# Neurospora crassa NCU07437 (Eukaryotic translation initiation factor 1A)

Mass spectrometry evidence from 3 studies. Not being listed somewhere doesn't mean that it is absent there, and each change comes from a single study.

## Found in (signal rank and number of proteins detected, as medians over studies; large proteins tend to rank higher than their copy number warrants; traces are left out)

cultured cells	#1100 of 3200 (2 studies, 870 to 1300)
conidia	#1200 of 3600 (1 study)
mycelium	#1200 of 3600 (1 study)